mdh2.L, Malate dehydrogenase in Xenopus laevis

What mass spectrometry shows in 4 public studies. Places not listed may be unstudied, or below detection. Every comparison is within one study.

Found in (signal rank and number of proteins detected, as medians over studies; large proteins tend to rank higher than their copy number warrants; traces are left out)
oocytes; #19 of 5100 (1 study)
animal cap blastomeres; #20 of 740 (1 study)
D11 blastomere; #49 of 430 (1 study)
blastomeres; #65 of 100 (1 study)

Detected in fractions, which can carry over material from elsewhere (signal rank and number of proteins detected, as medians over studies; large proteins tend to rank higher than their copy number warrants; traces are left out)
D11 blastomere, aspirated subcellular portion; #110 of 1200 (1 study)